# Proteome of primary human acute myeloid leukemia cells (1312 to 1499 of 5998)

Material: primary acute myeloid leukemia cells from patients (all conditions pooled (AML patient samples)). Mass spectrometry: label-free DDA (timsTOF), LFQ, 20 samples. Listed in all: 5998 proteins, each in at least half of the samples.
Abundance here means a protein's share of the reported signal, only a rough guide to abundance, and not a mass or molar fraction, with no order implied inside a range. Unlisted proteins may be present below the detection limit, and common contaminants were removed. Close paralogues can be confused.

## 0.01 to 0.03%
- Alanine--tRNA ligase, cytoplasmic (AARS1) [P49588]
- Complex I assembly factor ACAD9, mitochondrial (ACAD9) [Q9H845]
- Acyl-coenzyme A thioesterase 1 (ACOT1/ACOT2) [Q86TX2]
- Acyl-coenzyme A thioesterase 9, mitochondrial (ACOT9) [Q9Y305]
- Fatty acid CoA ligase Acsl3 (ACSL3) [O95573]
- Alpha-adducin (ADD1) [P35611]
- Gamma-adducin (ADD3) [Q9UEY8]
- Adhesion G protein-coupled receptor E5 (ADGRE5) [P48960]
- Acylglycerol kinase, mitochondrial (AGK) [Q53H12]
- Aflatoxin B1 aldehyde reductase member 2 (AKR7A2) [O43488]
- Rabankyrin-5 (ANKFY1) [Q9P2R3]
- Serine/threonine-protein phosphatase 6 regulatory ankyrin repeat subunit B (ANKRD44) [Q8N8A2]
- Aminopeptidase N (ANPEP) [P15144]
- AP-2 complex subunit alpha-1 (AP2A1) [O95782]
- AP-2 complex subunit mu (AP2M1) [Q96CW1]
- Apolipoprotein C-I (APOC1) [P02654]
- Rho GTPase-activating protein 25 (ARHGAP25) [P42331]
- Rho guanine nucleotide exchange factor 2 (ARHGEF2) [Q92974]
- Arylsulfatase A (ARSA) [P15289]
- Bifunctional purine biosynthesis protein ATIC (ATIC) [P31939]
- Plasma membrane calcium-transporting ATPase 4 (ATP2B4) [P23634]
- ATP synthase subunit epsilon-like protein, mitochondrial (ATP5F1EP2/ATP5F1E) [Q5VTU8]
- Lipid droplet-regulating VLDL assembly factor AUP1 (AUP1) [Q9Y679]
- BPTF-associated chromatin complex component 1 (BACC1) [Q8IXM2]
- Pre-mRNA-splicing factor SPF27 (BCAS2) [O75934]
- D-beta-hydroxybutyrate dehydrogenase, mitochondrial (BDH1) [Q02338]
- BH3-interacting domain death agonist (BID) [P55957]
- Calcyclin-binding protein (CACYBP) [Q9HB71]
- Multifunctional protein CAD (CAD) [P27708]
- Caprin-1 (CAPRIN1) [Q14444]
- Calpastatin (CAST) [P20810]
- CD180 antigen (CD180) [Q99467]
- CD59 glycoprotein (CD59) [P13987]
- CD82 antigen (CD82) [P27701]
- SLAM family member 5 (CD84) [Q9UIB8]
- Cyclin-dependent kinase 13 (CDK13) [Q14004]
- Clathrin light chain B (CLTB) [P09497]
- COX assembly mitochondrial protein homolog (CMC1) [Q7Z7K0]
- UMP-CMP kinase (CMPK1) [P30085]
- Cytochrome c oxidase assembly factor 6 homolog (COA6) [Q5JTJ3]
- Coatomer subunit epsilon (COPE) [O14579]
- Atypical kinase COQ8A, mitochondrial (COQ8A) [Q8NI60]
- Ubiquinone biosynthesis protein COQ9, mitochondrial (COQ9) [O75208]
- Cytochrome c oxidase subunit 6A1, mitochondrial (COX6A1) [P12074]
- Serine/threonine-protein phosphatase CPPED1 (CPPED1) [Q9BRF8]
- Cleavage and polyadenylation specificity factor subunit 1 (CPSF1) [Q10570]
- Cleavage and polyadenylation specificity factor subunit 2 (CPSF2) [Q9P2I0]
- Probable serine carboxypeptidase CPVL (CPVL) [Q9H3G5]
- Cytochrome b-245 light chain (CYBA) [P13498]
- Deoxycytidine kinase (DCK) [P27707]
- DNA damage-binding protein 1 (DDB1) [Q16531]
- Probable ATP-dependent RNA helicase DDX23 (DDX23) [Q9BUQ8]
- Probable ATP-dependent RNA helicase DDX46 (DDX46) [Q7L014]
- Dihydroorotate dehydrogenase (quinone), mitochondrial (DHODH) [Q02127]
- DnaJ homolog subfamily B member 12 (DNAJB12) [Q9NXW2]
- Dynamin-2 (DNM2) [P50570]
- DNA (cytosine-5)-methyltransferase 1 (DNMT1) [P26358]
- Dolichol-phosphate mannosyltransferase subunit 1 (DPM1) [O60762]
- Enoyl-CoA delta isomerase 2 (ECI2) [O75521]
- Eukaryotic translation initiation factor 3 subunit A (EIF3A) [Q14152]
- Eukaryotic initiation factor 4A-II (EIF4A2) [Q14240]
- Endoplasmic reticulum aminopeptidase 2 (ERAP2) [Q6P179]
- Peptidyl-prolyl cis-trans isomerase FKBP3 (FKBP3) [Q00688]
- Peptidyl-prolyl cis-trans isomerase FKBP8 (FKBP8) [Q14318]
- Protein flightless-1 homolog (FLII) [Q13045]
- Frataxin, mitochondrial (FXN) [Q16595]
- N-acetylgalactosaminyltransferase 7 (GALNT7) [Q86SF2]
- Glutaryl-CoA dehydrogenase, mitochondrial (GCDH) [Q92947]
- Glycine cleavage system H protein, mitochondrial (GCSH) [P23434]
- Ganglioside-induced differentiation-associated protein 1 (GDAP1) [Q8TB36]
- Glutaminase kidney isoform, mitochondrial (GLS) [O94925]
- Ganglioside GM2 activator (GM2A) [P17900]
- Guanine nucleotide-binding protein G(s) subunit alpha isoforms short (GNAS) [P63092]
- Golgi reassembly-stacking protein 2 (GORASP2) [Q9H8Y8]
- GrpE protein homolog 1, mitochondrial (GRPEL1) [Q9HAV7]
- Host cell factor 1 (HCFC1) [P51610]
- Heme-binding protein 2 (HEBP2) [Q9Y5Z4]
- Voltage-gated hydrogen channel 1 (HVCN1) [Q96D96]
- Isocitrate dehydrogenase [NAD] subunit beta, mitochondrial (IDH3B) [O43837]
- Insulin-like growth factor 2 mRNA-binding protein 2 (IGF2BP2) [Q9Y6M1]
- Integrator complex subunit 3 (INTS3) [Q68E01]
- Isochorismatase domain-containing protein 2 (ISOC2) [Q96AB3]
- Integrin beta-1 (ITGB1) [P05556]
- Protein jagunal homolog 1 (JAGN1) [Q8N5M9]
- Histone-lysine N-methyltransferase 2C (KMT2C) [Q8NEZ4]
- Importin subunit alpha-5 (KPNA1) [P52294]
- Importin subunit alpha-4 (KPNA3) [O00505]
- Importin subunit alpha-7 (KPNA6) [O60684]
- Luc7-like protein 3 (LUC7L3) [O95232]
- Cell growth-regulating nucleolar protein (LYAR) [Q9NX58]
- Microtubule-actin cross-linking factor 1, isoforms 1/2/3/4/5 (MACF1) [Q9UPN3]
- Microtubule-associated protein 1S (MAP1S) [Q66K74]
- DNA replication licensing factor MCM4 (MCM4) [P33991]
- Protein MIX23 (MIX23) [Q4VC31]
- Large ribosomal subunit protein uL4m (MRPL4) [Q9BYD3]
- Mitochondrial peptide methionine sulfoxide reductase (MSRA) [Q9UJ68]
- C-1-tetrahydrofolate synthase, cytoplasmic (MTHFD1) [P11586]
- c-Myc-binding protein (MYCBP) [Q99417]
- Marginal zone B- and B1-cell-specific protein (MZB1) [Q8WU39]
- Alpha-N-acetylgalactosaminidase (NAGA) [P17050]
- N-acetyl-D-glucosamine kinase (NAGK) [Q9UJ70]
- Nucleosome assembly protein 1-like 1 (NAP1L1) [P55209]
- Asparagine--tRNA ligase, cytoplasmic (NARS1) [O43776]
- Condensin-2 complex subunit D3 (NCAPD3) [P42695]
- NADH dehydrogenase [ubiquinone] 1 alpha subcomplex subunit 13 (NDUFA13) [Q9P0J0]
- NADH dehydrogenase [ubiquinone] 1 alpha subcomplex subunit 8 (NDUFA8) [P51970]
- NADH dehydrogenase [ubiquinone] 1 subunit C2 (NDUFC2/NDUFC2-KCTD14) [O95298]
- NADH dehydrogenase [ubiquinone] iron-sulfur protein 5 (NDUFS5) [O43920]
- Nuclear factor of activated T-cells, cytoplasmic 3 (NFATC3) [Q12968]
- Nurim (NRM) [Q8IXM6]
- NSFL1 cofactor p47 (NSFL1C) [Q9UNZ2]
- Cytosolic Fe-S cluster assembly factor NUBP1 (NUBP1) [P53384]
- Nuclear migration protein nudC (NUDC) [Q9Y266]
- Nuclear pore complex protein Nup107 (NUP107) [P57740]
- Nuclear pore complex protein Nup133 (NUP133) [Q8WUM0]
- Ornithine aminotransferase, mitochondrial (OAT) [P04181]
- Osteoclast-stimulating factor 1 (OSTF1) [Q92882]
- Prolyl 4-hydroxylase subunit alpha-1 (P4HA1) [P13674]
- Polycomb group RING finger protein 6 (PCGF6) [Q9BYE7]
- Phosphoenolpyruvate carboxykinase [GTP], mitochondrial (PCK2) [Q16822]
- Prefoldin subunit 2 (PFDN2) [Q9UHV9]
- Prefoldin subunit 6 (PFDN6) [O15212]
- ATP-dependent 6-phosphofructokinase, platelet type (PFKP) [Q01813]
- Phosphatidylinositol 5-phosphate 4-kinase type-2 alpha (PIP4K2A) [P48426]
- Pogo transposable element with ZNF domain (POGZ) [Q7Z3K3]
- Polymerase delta-interacting protein 2 (POLDIP2) [Q9Y2S7]
- DNA-directed RNA polymerase II subunit RPB1 (POLR2A) [P24928]
- DNA-directed RNA polymerase II subunit RPB2 (POLR2B) [P30876]
- DNA-directed RNA polymerase II subunit RPB3 (POLR2C) [P19387]
- Peptidyl-prolyl cis-trans isomerase E (PPIE) [Q9UNP9]
- Serine/threonine-protein phosphatase 6 regulatory subunit 1 (PPP6R1) [Q9UPN7]
- cAMP-dependent protein kinase type II-alpha regulatory subunit (PRKAR2A) [P13861]
- Protein arginine N-methyltransferase 1 (PRMT1) [Q99873]
- Pre-mRNA-processing factor 6 (PRPF6) [O94906]
- Protein PRRC2A (PRRC2A) [P48634]
- Proteasome subunit beta type-10 (PSMB10) [P40306]
- Proteasome subunit beta type-2 (PSMB2) [P49721]
- 26S proteasome regulatory subunit 8 (PSMC5) [P62195]
- 26S proteasome non-ATPase regulatory subunit 3 (PSMD3) [O43242]
- Prostaglandin reductase 3 (PTGR3) [Q8N4Q0]
- Peptidyl-tRNA hydrolase 2, mitochondrial (PTRH2) [Q9Y3E5]
- Pyrroline-5-carboxylate reductase 2 (PYCR2) [Q96C36]
- Ras-related protein Rab-5A (RAB5A) [P20339]
- Double-strand-break repair protein rad21 homolog (RAD21) [O60216]
- RAF proto-oncogene serine/threonine-protein kinase (RAF1) [P04049]
- E3 SUMO-protein ligase RanBP2 (RANBP2) [P49792]
- Ras-related protein Rap-1A (RAP1A) [P62834]
- Rap1 GTPase-GDP dissociation stimulator 1 (RAP1GDS1) [P52306]
- RanBP-type and C3HC4-type zinc finger-containing protein 1 (RBCK1) [Q9BYM8]
- CapZ-interacting protein (RCSD1) [Q6JBY9]
- Regulator of microtubule dynamics protein 1 (RMDN1) [Q96DB5]
- Aminopeptidase B (RNPEP) [Q9H4A4]
- Large ribosomal subunit protein eL29 (RPL29) [P47914]
- Small ribosomal subunit protein uS19 (RPS15) [P62841]
- Ribosome-binding protein 1 (RRBP1) [Q9P2E9]
- Protein transport protein Sec31A (SEC31A) [O94979]
- Protein sel-1 homolog 1 (SEL1L) [Q9UBV2]
- Splicing factor 1 (SF1) [Q15637]
- Paired amphipathic helix protein Sin3a (SIN3A) [Q96ST3]
- NAD-dependent protein deacylase sirtuin-5, mitochondrial (SIRT5) [Q9NXA8]
- Superkiller complex protein 3 (SKIC3) [Q6PGP7]
- Superkiller complex protein 8 (SKIC8) [Q9GZS3]
- Solute carrier family 2, facilitated glucose transporter member 1 (SLC2A1) [P11166]
- Structural maintenance of chromosomes protein 4 (SMC4) [Q9NTJ3]
- Signal recognition particle subunit SRP68 (SRP68) [Q9UHB9]
- Serine/arginine-rich splicing factor 11 (SRSF11) [Q05519]
- Serine/threonine-protein kinase 24 (STK24) [Q9Y6E0]
- Protein SGT1 homolog (SUGT1) [Q9Y2Z0]
- Inactive C-alpha-formylglycine-generating enzyme 2 (SUMF2) [Q8NBJ7]
- Transcription elongation factor SPT5 (SUPT5H) [O00267]
- Transcription initiation factor TFIID subunit 1 (TAF1) [P21675]
- Tubulin-specific chaperone A (TBCA) [O75347]
- Mitochondrial import inner membrane translocase subunit Tim10 (TIMM10) [P62072]
- Transportin-1 (TNPO1) [Q92973]
- Torsin-4A (TOR4A) [Q9NXH8]
- Transformer-2 protein homolog alpha (TRA2A) [Q13595]
- Tubulin alpha-4A chain (TUBA4A) [P68366]
- U2 snRNP-associated SURP motif-containing protein (U2SURP) [O15042]
- Ubiquilin-4 (UBQLN4) [Q9NRR5]
- UBX domain-containing protein 4 (UBXN4) [Q92575]
- Ubiquitin carboxyl-terminal hydrolase 47 (USP47) [Q96K76]
- Vesicle-associated membrane protein 7 (VAMP7) [P51809]
- Valine--tRNA ligase (VARS1) [P26640]
- Vacuolar protein sorting-associated protein 29 (VPS29) [Q9UBQ0]
- Vacuolar protein sorting-associated protein VTA1 homolog (VTA1) [Q9NP79]
- 5'-3' exoribonuclease 2 (XRN2) [Q9H0D6]
- CAAX prenyl protease 1 homolog (ZMPSTE24) [O75844]
- Zinc finger protein 638 (ZNF638) [Q14966]